# Proteins in conditioned medium of human EndoC-βH1 beta cells treated with control siRNA (1 to 270 of 3243)

EndoC-βH1 is a human insulin-producing beta cell line. The cells were transfected with a non-targeting control siRNA and then grown for 72 hours in serum-free medium without albumin or phenol red. The conditioned medium was collected, filtered to remove debris, concentrated and analysed by label-free data-independent acquisition proteomics.

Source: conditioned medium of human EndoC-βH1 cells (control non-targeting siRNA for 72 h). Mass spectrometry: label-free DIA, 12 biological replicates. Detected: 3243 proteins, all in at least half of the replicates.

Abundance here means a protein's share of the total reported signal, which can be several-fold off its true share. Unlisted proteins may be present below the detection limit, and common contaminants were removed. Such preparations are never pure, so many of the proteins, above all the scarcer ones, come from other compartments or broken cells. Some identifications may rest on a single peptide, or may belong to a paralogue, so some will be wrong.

rank	gene	description	abundance (ppm)	known_location
1	H2BC11/H2BC17/H2BC3/…	Histone H2B type 1-J	39000	nucleus and chromosome
2	H4C1	Histone H4	26000	nucleus and chromosome
3	CHGA	Chromogranin-A	21000	secreted and cytoplasmic vesicle
4	UBB/UBC/RPS27A/…	Polyubiquitin-B	17000	cytoplasm and nucleus
5	H3C1/H3-3A/H3-4/…	Histone H3.1	16000	nucleus and chromosome
6	H2AC4/H2AC11/H2AC7/…	Histone H2A type 1-B/E	13000	nucleus and chromosome
7	INS	Insulin	12000	secreted
8	PPIA	Peptidyl-prolyl cis-trans isomerase A	10000	cytoplasm and secreted
9	ABHD14A	Protein ABHD14A	8400	cytoplasm and membrane
10	ALDH1A1	Aldehyde dehydrogenase 1A1	8100	cytoplasm and cytosol
11	CFL1	Cofilin-1	7800	nucleus and cytoplasm
12	ACTG1	Actin, cytoplasmic 2	7500	cytoplasm and cytoskeleton
13	MDH1	Malate dehydrogenase, cytoplasmic	7400	cytoplasm and cytosol
14	HNRNPA2B1	Heterogeneous nuclear ribonucleoproteins A2/B1	5800	nucleus and nucleoplasm
15	YWHAB	14-3-3 protein beta/alpha	5200	cytoplasm and melanosome
16	PDIA3	Protein disulfide-isomerase A3	4600	endoplasmic reticulum and melanosome
17	TPM2	Tropomyosin beta chain	4600	cytoplasm and cytoskeleton
18	GCN1	Stalled ribosome sensor GCN1	4500	cytoplasm
19	UCHL1	Ubiquitin carboxyl-terminal hydrolase isozyme L1	4400	cytoplasm and endoplasmic reticulum
20	PRDX2	Peroxiredoxin-2	4300	cytoplasm
21	TPI1	Triosephosphate isomerase	4200	cytoplasm
22	PCSK1N	ProSAAS	4200	secreted and Golgi
23	SCG2	Secretogranin-2	4200	secreted
24	UBE2V1	Ubiquitin-conjugating enzyme E2 variant 1	4200	nucleus
25	YWHAE	14-3-3 protein epsilon	4200	nucleus and cytoplasm
26	TUBA1A	Tubulin alpha-1A chain	4200	cytoplasm and cytoskeleton
27	CPE	Carboxypeptidase E	4100	cytoplasmic vesicle and secretory vesicle
28	B2M	Beta-2-microglobulin	4000	secreted and cell surface
29	ACTBL2	Beta-actin-like protein 2	3900	cytoplasm and cytoskeleton
30	PCLO	Protein piccolo	3800	presynaptic active zone
31	PPIB	Peptidyl-prolyl cis-trans isomerase B	3800	virion and endoplasmic reticulum
32	TPM3	Tropomyosin alpha-3 chain	3800	cytoplasm and cytoskeleton
33	SRSF11	Serine/arginine-rich splicing factor 11	3800	nucleus
34	LAMC1	Laminin subunit gamma-1	3700	secreted and extracellular space
35	CALM1/CALM2/CALM3	Calmodulin-1	3700	cytoplasm and cytoskeleton
36	PRDX1	Peroxiredoxin-1	3600	cytoplasm and melanosome
37	HNRNPA1	Heterogeneous nuclear ribonucleoprotein A1	3600	nucleus and cytoplasm
38	HSPA2	Heat shock-related 70 kDa protein 2	3500	cytoplasm and cytoskeleton
39	SOD1	Superoxide dismutase [Cu-Zn]	3400	cytoplasm and nucleus
40	PCBD1	Pterin-4-alpha-carbinolamine dehydratase	3300	cytoplasm and nucleus
41	DPYSL2	Dihydropyrimidinase-related protein 2	3300	cytoplasm and cytosol
42	P4HB	Protein disulfide-isomerase	3100	endoplasmic reticulum and melanosome
43	LDHB	L-lactate dehydrogenase B chain	3100	cytoplasm and mitochondrion
44	EEF1A1/EEF1A1P5	Elongation factor 1-alpha 1	3100	cytoplasm and nucleus
45	CLU	Clusterin	3100	secreted and cytoplasm
46	RPS28	Small ribosomal subunit protein eS28	3000	cytoplasm and cytosol
47	HNRNPD	Heterogeneous nuclear ribonucleoprotein D0	3000	nucleus and cytoplasm
48	RDX	Radixin	2800	cell membrane and cytoplasm
49	HPRT1	Hypoxanthine-guanine phosphoribosyltransferase	2700	cytoplasm
50	HSPA1A/HSPA1B	Heat shock 70 kDa protein 1A	2700	cytoplasm and nucleus
51	CHGB	Secretogranin-1	2700	secreted
52	PDIA6	Protein disulfide-isomerase A6	2700	endoplasmic reticulum and cell membrane
53	ANXA5	Annexin A5	2700	
54	ZNF836	Zinc finger protein 836	2700	nucleus
55	HSPA5	Endoplasmic reticulum chaperone BiP	2600	endoplasmic reticulum and melanosome
56	TBCA	Tubulin-specific chaperone A	2600	cytoplasm and cytoskeleton
57	UBE2N	Ubiquitin-conjugating enzyme E2 N	2600	nucleus and cytoplasm
58	CST3	Cystatin-C	2600	secreted
59	MACROH2A1	Core histone macro-H2A.1	2600	nucleus and chromosome
60	S100A6	Protein S100-A6	2600	nucleus and cytoplasm
61	HSP90AA1	Heat shock protein HSP 90-alpha	2600	nucleus and cytoplasm
62	HIC2	Hypermethylated in cancer 2 protein	2600	nucleus
63	HNRNPK	Heterogeneous nuclear ribonucleoprotein K	2600	cytoplasm and nucleus
64	TXN	Thioredoxin	2500	nucleus and cytoplasm
65	TKT	Transketolase	2400	
66	HSP90AB1	Heat shock protein HSP 90-beta	2400	cytoplasm and melanosome
67	TPM4	Tropomyosin alpha-4 chain	2400	cytoplasm and cytoskeleton
68	PKM	Pyruvate kinase PKM	2300	cytoplasm and nucleus
69	GSS	Glutathione synthetase	2300	
70	DBI	Acyl-CoA-binding protein	2300	endoplasmic reticulum and Golgi
71	SCG3	Secretogranin-3	2300	cytoplasmic vesicle and secretory vesicle
72	H1-2	Histone H1.2	2200	nucleus and chromosome
73	AHCY	Adenosylhomocysteinase	2200	cytoplasm and melanosome
74	H1-5	Histone H1.5	2200	nucleus and chromosome
75	ALDOA	Fructose-bisphosphate aldolase A	2200	cytoplasm and myofibril
76	RPS12	Small ribosomal subunit protein eS12	2200	cytoplasm and nucleus
77	LAMA1	Laminin subunit alpha-1	2100	secreted and extracellular space
78	Q96M66	Putative uncharacterized protein FLJ32790	2100	
79	PARK7	Parkinson disease protein 7	2100	cell membrane and cytoplasm
80	TSN	Translin	2000	cytoplasm and nucleus
81	UBE2I	SUMO-conjugating enzyme UBC9	2000	nucleus and cytoplasm
82	ERO1B	ERO1-like protein beta	2000	endoplasmic reticulum
83	ENO1	Alpha-enolase	2000	cytoplasm and cell membrane
84	MARCKS	Myristoylated alanine-rich C-kinase substrate	2000	cell membrane and cytoplasm
85	CLSTN1	Calsyntenin-1	1900	postsynaptic cell membrane and endoplasmic reticulum
86	ACTN4	Alpha-actinin-4	1900	nucleus and cytoplasm
87	SNRPD3	Small nuclear ribonucleoprotein Sm D3	1900	cytoplasm and cytosol
88	ILF3	Interleukin enhancer-binding factor 3	1900	nucleus and nucleolus
89	PGD	6-phosphogluconate dehydrogenase, decarboxylating	1900	cytoplasm
90	PRDX6	Peroxiredoxin-6	1900	cytoplasm and lysosome
91	SERPINI1	Neuroserpin	1800	secreted and cytoplasmic vesicle
92	GLO1	Lactoylglutathione lyase	1800	
93	FUBP1	Far upstream element-binding protein 1	1800	nucleus
94	SCGN	Secretagogin	1800	cytoplasm and secreted
95	CRMP1	Dihydropyrimidinase-related protein 1	1800	cytoplasm and cytoskeleton
96	BLMH	Bleomycin hydrolase	1800	cytoplasm and cytoplasmic granule
97	NASP	Nuclear autoantigenic sperm protein	1800	cytoplasm and nucleus
98	HSP90B1	Endoplasmin	1800	endoplasmic reticulum and sarcoplasmic reticulum lumen
99	TPD52	Tumor protein D52	1700	
100	NID1	Nidogen-1	1700	secreted and extracellular space
101	MDH2	Malate dehydrogenase, mitochondrial	1700	mitochondrion
102	CIRBP	Cold-inducible RNA-binding protein	1700	nucleus and nucleoplasm
103	GSR	Glutathione reductase, mitochondrial	1700	mitochondrion and cytoplasm
104	MANF	Mesencephalic astrocyte-derived neurotrophic factor	1700	secreted and endoplasmic reticulum
105	PRDX3	Thioredoxin-dependent peroxide reductase, mitochondrial	1700	mitochondrion and cytoplasm
106	ENPP2	Autotaxin	1700	secreted
107	LAMB1	Laminin subunit beta-1	1600	secreted and extracellular space
108	TMPO	Lamina-associated polypeptide 2, isoforms beta/gamma	1600	nucleus and cytoplasm
109	MYL6	Myosin light polypeptide 6	1600	
110	GGH	Gamma-glutamyl hydrolase	1600	secreted and extracellular space
111	TALDO1	Transaldolase	1600	nucleus and cytoplasm
112	GDI2	Rab GDP dissociation inhibitor beta	1600	cytoplasm and membrane
113	EEF1G	Elongation factor 1-gamma	1600	
114	GOT1	Aspartate aminotransferase, cytoplasmic	1600	cytoplasm
115	EEF2	Elongation factor 2	1500	cytoplasm and nucleus
116	PGK1	Phosphoglycerate kinase 1	1500	cytoplasm and cytosol
117	FKBP1A	Peptidyl-prolyl cis-trans isomerase FKBP1A	1500	cytoplasm and cytosol
118	NCL	Nucleolin	1500	nucleus and nucleolus
119	IDH1	Isocitrate dehydrogenase [NADP] cytoplasmic	1500	cytoplasm and cytosol
120	EZR	Ezrin	1500	apical cell membrane and cell projection
121	HSPA8	Heat shock cognate 71 kDa protein	1500	cytoplasm and melanosome
122	PTMS	Parathymosin	1500	
123	RCN1	Reticulocalbin-1	1500	endoplasmic reticulum
124	ACAT2	Acetyl-CoA acetyltransferase, cytosolic	1500	cytoplasm and cytosol
125	DDAH1	N(G),N(G)-dimethylarginine dimethylaminohydrolase 1	1500	
126	PSMA5	Proteasome subunit alpha type-5	1400	cytoplasm and nucleus
127	YWHAQ	14-3-3 protein theta	1400	cytoplasm
128	MCM3	DNA replication licensing factor MCM3	1400	nucleus and chromosome
129	FABP5	Fatty acid-binding protein 5	1400	cytoplasm and nucleus
130	FKBP2	Peptidyl-prolyl cis-trans isomerase FKBP2	1400	endoplasmic reticulum
131	NUCB1	Nucleobindin-1	1400	Golgi and cytoplasm
132	TPM1	Tropomyosin alpha-1 chain	1400	cytoplasm and cytoskeleton
133	EEF1B2	Elongation factor 1-beta	1400	
134	ALYREF	THO complex subunit 4	1300	nucleus and cytoplasm
135	COCH	Cochlin	1300	secreted and extracellular space
136	RBMX	RNA-binding motif protein, X chromosome	1300	nucleus
137	GPI	Glucose-6-phosphate isomerase	1300	cytoplasm and secreted
138	PSMA6	Proteasome subunit alpha type-6	1300	cytoplasm and nucleus
139	CALR	Calreticulin	1300	endoplasmic reticulum and cytoplasm
140	PTBP1	Polypyrimidine tract-binding protein 1	1300	nucleus
141	CSTB	Cystatin-B	1300	cytoplasm and nucleus
142	VAPA	Vesicle-associated membrane protein-associated protein A	1300	endoplasmic reticulum and cell membrane
143	IAPP	Islet amyloid polypeptide	1300	secreted
144	ERP29	Endoplasmic reticulum resident protein 29	1300	endoplasmic reticulum and melanosome
145	ANXA10	Annexin A10	1300	
146	DNAJC8	DnaJ homolog subfamily C member 8	1300	nucleus
147	CCT8	T-complex protein 1 subunit theta	1300	cytoplasm and cytoskeleton
148	RPLP2	Large ribosomal subunit protein P2	1300	
149	PSMB1	Proteasome subunit beta type-1	1200	cytoplasm and nucleus
150	PSMA7	Proteasome subunit alpha type-7	1200	cytoplasm and nucleus
151	CRACR2B	EF-hand calcium-binding domain-containing protein 4A	1200	
152	ATP6V1B2	V-type proton ATPase subunit B, brain isoform	1200	apical cell membrane and melanosome
153	PARP1	Poly [ADP-ribose] polymerase 1	1200	chromosome and nucleus
154	XRCC6	X-ray repair cross-complementing protein 6	1200	nucleus and chromosome
155	YWHAZ	14-3-3 protein zeta/delta	1200	cytoplasm and melanosome
156	LMNB1	Lamin-B1	1200	nucleus
157	YWHAG	14-3-3 protein gamma	1200	cytoplasm and cytosol
158	STIP1	Stress-induced-phosphoprotein 1	1200	cytoplasm and nucleus
159	PSMA4	Proteasome subunit alpha type-4	1200	cytoplasm and nucleus
160	PCSK1	Neuroendocrine convertase 1	1200	cytoplasmic vesicle and secretory vesicle
161	HNRNPDL	Heterogeneous nuclear ribonucleoprotein D-like	1200	nucleus and cytoplasm
162	PAFAH1B3	Platelet-activating factor acetylhydrolase IB subunit alpha1	1200	cytoplasm
163	QPCT	Glutaminyl-peptide cyclotransferase	1100	secreted
164	PSMB6	Proteasome subunit beta type-6	1100	cytoplasm and nucleus
165	NAMPT	Nicotinamide phosphoribosyltransferase	1100	nucleus and cytoplasm
166	PRDX5	Peroxiredoxin-5, mitochondrial	1100	mitochondrion and cytoplasm
167	RAD23B	UV excision repair protein RAD23 homolog B	1100	nucleus and cytoplasm
168	HNRNPC	Heterogeneous nuclear ribonucleoproteins C1/C2	1100	nucleus
169	DDT	D-dopachrome decarboxylase	1100	cytoplasm
170	PTPA	Serine/threonine-protein phosphatase 2A activator	1100	cytoplasm and nucleus
171	TUBB4B	Tubulin beta-4B chain	1100	cytoplasm and cytoskeleton
172	H2BC12/H2BC12L/H2BC5/…	Histone H2B type 1-K	1100	nucleus and chromosome
173	CAPZA2	F-actin-capping protein subunit alpha-2	1100	
174	CDH2	Cadherin-2	1100	cell membrane and sarcolemma
175	FAM3C	Protein FAM3C	1100	secreted and cytoplasmic vesicle
176	PFN1	Profilin-1	1100	cytoplasm and cytoskeleton
177	LAMP2	Lysosome-associated membrane glycoprotein 2	1100	lysosome and endosome membrane
178	ARFRP1	ADP-ribosylation factor-related protein 1	1100	Golgi
179	MAN1A1	Mannosyl-oligosaccharide 1,2-alpha-mannosidase IA	1100	Golgi
180	CBR1	Carbonyl reductase [NADPH] 1	1100	cytoplasm
181	STMN1	Stathmin	1100	cytoplasm and cytoskeleton
182	ACP1	Low molecular weight phosphotyrosine protein phosphatase	1100	cytoplasm
183	LMNB2	Lamin-B2	1000	nucleus
184	AK2	Adenylate kinase 2, mitochondrial	1000	mitochondrion
185	HNRNPAB	Heterogeneous nuclear ribonucleoprotein A/B	1000	nucleus and cytoplasm
186	ARCN1	Coatomer subunit delta	1000	cytoplasm and Golgi
187	HINT1	Adenosine 5'-monophosphoramidase HINT1	1000	cytoplasm and nucleus
188	KRT8	Keratin, type II cytoskeletal 8	990	cytoplasm and nucleus
189	PAM	Peptidyl-glycine alpha-amidating monooxygenase	990	cytoplasmic vesicle and secretory vesicle membrane
190	HDGF	Hepatoma-derived growth factor	990	nucleus and cytoplasm
191	RAB11B	Ras-related protein Rab-11B	980	recycling endosome membrane and cytoplasmic vesicle
192	NENF	Neudesin	980	secreted and extracellular space
193	PABPN1	Polyadenylate-binding protein 2	980	nucleus and cytoplasm
194	PGLS	6-phosphogluconolactonase	970	cytoplasm
195	STAG2	Cohesin subunit SA-2	970	nucleus and chromosome
196	TMA7	Translation machinery-associated protein 7	970	
197	PIN1	Peptidyl-prolyl cis-trans isomerase NIMA-interacting 1	960	nucleus and cytoplasm
198	IGFBP5	Insulin-like growth factor-binding protein 5	960	secreted and cytoplasm
199	MAPRE1	Microtubule-associated protein RP/EB family member 1	960	cytoplasm and cytoskeleton
200	PCSK9	Proprotein convertase subtilisin/kexin type 9	950	cytoplasm and secreted
201	LDHA	L-lactate dehydrogenase A chain	950	cytoplasm
202	ARPC5	Actin-related protein 2/3 complex subunit 5	940	cytoplasm and cytoskeleton
203	HSPE1	10 kDa heat shock protein, mitochondrial	920	mitochondrion
204	ANP32B	Acidic leucine-rich nuclear phosphoprotein 32 family member B	910	nucleus and cytoplasm
205	NHERF1	Na(+)/H(+) exchange regulatory cofactor NHE-RF1	910	cytoplasm and apical cell membrane
206	HSPA4	Heat shock 70 kDa protein 4	910	cytoplasm
207	PSMB5	Proteasome subunit beta type-5	910	cytoplasm and nucleus
208	RPLP0	Large ribosomal subunit protein uL10	900	nucleus and cytoplasm
209	PSMA3	Proteasome subunit alpha type-3	890	cytoplasm and nucleus
210	SERPINB9	Serpin B9	880	cytoplasm
211	ILF2	Interleukin enhancer-binding factor 2	880	nucleus and nucleolus
212	PCMT1	Protein-L-isoaspartate(D-aspartate) O-methyltransferase	880	cytoplasm and cytosol
213	SF3B2	Splicing factor 3B subunit 2	880	nucleus
214	CKMT1A	Creatine kinase U-type, mitochondrial	880	mitochondrion
215	CRKL	Crk-like protein	880	
216	QSOX1	Sulfhydryl oxidase 1	870	Golgi and secreted
217	PCBP1	Poly(rC)-binding protein 1	870	nucleus and cytoplasm
218	DIABLO	Diablo IAP-binding mitochondrial protein	870	mitochondrion and cytoplasm
219	VCL	Vinculin	870	cell membrane and cell junction
220	TXNDC5	Thioredoxin domain-containing protein 5	870	endoplasmic reticulum
221	RBM8A	RNA-binding protein 8A	860	nucleus and cytoplasm
222	HAGH	Hydroxyacylglutathione hydrolase, mitochondrial	860	mitochondrion and cytoplasm
223	SMOC1	SPARC-related modular calcium-binding protein 1	860	secreted and extracellular space
224	SUMO3	Small ubiquitin-related modifier 3	860	cytoplasm and nucleus
225	ABRACL	Costars family protein ABRACL	850	
226	APEX1	DNA repair nuclease/redox regulator APEX1	840	nucleus and nucleolus
227	PFN2	Profilin-2	830	cytoplasm and cytoskeleton
228	VGF	Neurosecretory protein VGF	830	secreted and cytoplasmic vesicle
229	HARS1	Histidine--tRNA ligase, cytoplasmic	830	cytoplasm
230	ARPC4	Actin-related protein 2/3 complex subunit 4	830	cytoplasm and cytoskeleton
231	SNRPE	Small nuclear ribonucleoprotein E	820	cytoplasm and cytosol
232	USP17L10	Ubiquitin carboxyl-terminal hydrolase 17-like protein 10	820	nucleus and endoplasmic reticulum
233	VCP	Transitional endoplasmic reticulum ATPase	810	cytoplasm and cytosol
234	SNRPD2	Small nuclear ribonucleoprotein Sm D2	800	cytoplasm and cytosol
235	ELAVL1	ELAV-like protein 1	800	cytoplasm and nucleus
236	CDH1	Cadherin-1	800	cell junction and adherens junction
237	PSME1	Proteasome activator complex subunit 1	780	
238	FKBP3	Peptidyl-prolyl cis-trans isomerase FKBP3	780	nucleus
239	DDX39B	Spliceosome RNA helicase DDX39B	780	nucleus and cytoplasm
240	SORD	Sorbitol dehydrogenase	770	mitochondrion and cell projection
241	CLSTN3	Calsyntenin-3	770	postsynaptic cell membrane and endoplasmic reticulum
242	COX6B1	Cytochrome c oxidase subunit 6B1	770	mitochondrion
243	PDAP1	28 kDa heat- and acid-stable phosphoprotein	770	
244	ENO3	Beta-enolase	770	cytoplasm
245	RPL12	Large ribosomal subunit protein uL11	760	cytoplasm
246	HMGB1	High mobility group protein B1	760	nucleus and chromosome
247	KHSRP	Far upstream element-binding protein 2	760	nucleus and cytoplasm
248	CFI	Complement factor I	760	secreted and extracellular space
249	H2AZ1/H2AZ2	Histone H2A.Z	760	nucleus and chromosome
250	LASP1	LIM and SH3 domain protein 1	760	cytoplasm and cell cortex
251	DCTN2	Dynactin subunit 2	750	cytoplasm and cytoskeleton
252	MYH6	Myosin-6	750	cytoplasm and myofibril
253	NUDT21	Cleavage and polyadenylation specificity factor subunit 5	750	nucleus and cytoplasm
254	NUTF2	Nuclear transport factor 2	740	cytoplasm and cytosol
255	PEBP1	Phosphatidylethanolamine-binding protein 1	740	cytoplasm
256	RPRD1B	Regulation of nuclear pre-mRNA domain-containing protein 1B	740	nucleus
257	PDCD10	Programmed cell death protein 10	740	cytoplasm and Golgi
258	VIL1	Villin-1	740	cytoplasm and cytoskeleton
259	RAN	GTP-binding nuclear protein Ran	740	nucleus and cytoplasm
260	SERPINB1	Leukocyte elastase inhibitor	740	secreted and cytoplasm
261	ECI1	Enoyl-CoA delta isomerase 1, mitochondrial	740	mitochondrion
262	COX5A	Cytochrome c oxidase subunit 5A, mitochondrial	730	mitochondrion
263	SERPINB6	Serpin B6	720	cytoplasm
264	LMNA	Prelamin-A/C	720	nucleus and nucleoplasm
265	XRCC5	X-ray repair cross-complementing protein 5	720	nucleus and nucleolus
266	TAGLN2	Transgelin-2	720	
267	CSRP1	Cysteine and glycine-rich protein 1	720	nucleus
268	PSAP	Prosaposin	720	lysosome and secreted
269	PSMB3	Proteasome subunit beta type-3	710	cytoplasm and nucleus
270	AKR1C3	Aldo-keto reductase family 1 member C3	710	cytoplasm

Insulin, chromogranin-A, secretogranin-2, ProSAAS and carboxypeptidase E rank near the top, reflecting the dense-core secretory granules of beta cells. Histones, ubiquitin, cytoskeletal proteins and other normally intracellular proteins are also abundant. These may come from extracellular vesicles or from cells stressed or damaged by transfection, so not every protein listed is conventionally secreted.